Title: Flavobacterium johnsoniae Fjoh_0490, TonB family protein

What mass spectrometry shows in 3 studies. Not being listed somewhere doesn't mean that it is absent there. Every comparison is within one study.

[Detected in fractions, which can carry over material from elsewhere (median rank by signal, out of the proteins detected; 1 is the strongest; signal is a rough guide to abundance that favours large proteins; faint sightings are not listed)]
- cultured cells, membranes; #34 of 1700 (2 studies, 29 to 40)
- cultured cells, outer membrane; #210 of 1800 (1 study)
- cultured cells, soluble fraction; #310 of 2400 (1 study)
- cultured cells, culture medium; #280 of 1200 (1 study)